**Rnf138 (E3 ubiquitin-protein ligase RNF138), Mus musculus [Q9CQE0]**

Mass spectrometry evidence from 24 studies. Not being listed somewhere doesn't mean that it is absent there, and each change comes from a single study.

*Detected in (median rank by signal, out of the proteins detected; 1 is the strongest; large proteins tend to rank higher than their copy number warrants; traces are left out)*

  embryonic stem cells; no. 3500 of 6000 (10 studies, middle half 3200 to 3900)
  testis; no. 4700 of 7800 (2 studies, 4000 to 5400)
  IMG microglial cells; no. 5700 of 8300 (1 study)

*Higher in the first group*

  activated vs naive [primary B cells from mouse lymph nodes]: quantified only in Activated control (n=3)
  LPS and IL-4 (24 h) vs naive [CD19+ B cells sorted from lymph nodes of adult C57BL/6 mice]: 4.5x (n=3)
  CD3/CD28 stimulation for 48 h vs not stimulated, Foxk1 knockout [CD8+ T cells from wild-type mice]: 2.2x (n=4)
  24 h of epiblast-like cell induction vs untreated [mouse embryonic stem cells (E14TG2a) differentiated towards epiblast-like cells]: 2.1x (n=4)
  2iL to serum/LIF for 1 day vs 2iL [mouse E14Tg2a embryonic stem cells]: 2.1x (n=3)
  round spermatids vs late diplotene spermatocytes [sorted male germ cells from mouse testis]: 1.8x (n=3)
  early pachytene vs zygotene spermatocytes [sorted male germ cells from mouse testis]: 2.4x (n=3)

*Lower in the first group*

  TLR9 ligand added vs none, in wild-type B cells stimulated with anti-IgM and anti-CD40 [splenic CD23+ B cells from mice, purified and stimulated in vitro]: 1.5x (n=4)
  midostaurin (100 nM, 24 h) vs untreated [subcellular fractions of mouse Ba/F3 cells expressing FLT3-ITD in the juxtamembrane domain]: 3.1x (n=3)
  72 h of epiblast-like cell induction vs untreated [mouse embryonic stem cells (E14TG2a) differentiated towards epiblast-like cells]: 1.5x (n=4)
  Ctu1 knockout vs control, both with 50 nM rapamycin [mouse EPP2 pancreatic cancer cells with doxycycline-induced Cas9]: 1.7x (n=5)
  Elp3 knockout vs control, both with 50 nM rapamycin [mouse EPP2 pancreatic cancer cells with doxycycline-induced Cas9]: 1.6x (n=5)
  50 nM rapamycin (40 h) vs DMSO in Ctu1 knockout cells [mouse EPP2 pancreatic cancer cells with doxycycline-induced Cas9]: 1.6x (n=5)
  96 h vs 0 h [mouse embryonic stem cell-derived gastruloids]: 1.7x (n=3)
  72 h vs 0 h [mouse embryonic stem cell-derived gastruloids]: 1.6x (n=3)
  120 h vs 0 h [mouse embryonic stem cell-derived gastruloids]: 1.9x (n=3)
  early diplotene vs late pachytene spermatocytes [sorted male germ cells from mouse testis]: 1.9x (n=3)

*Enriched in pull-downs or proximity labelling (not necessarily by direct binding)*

  HA-IKZF1 wild-type pull-down vs control cells pull-down [anti-HA pull-downs from mouse B3 pre-B cells]: quantified only in IKZF1 wild type (n=3)

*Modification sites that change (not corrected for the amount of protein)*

  S137 phosphorylation (Q9CQE0): 6 h of epiblast-like cell induction vs untreated [mouse embryonic stem cells (E14TG2a) differentiated towards epiblast-like cells]: quantified only in 6 h (n=4)
  S137 phosphorylation (UID54816): 0.1 Gy X-rays vs unirradiated, 24 h after irradiation [mouse IB10 embryonic stem cells]: 2.2x higher (n=6)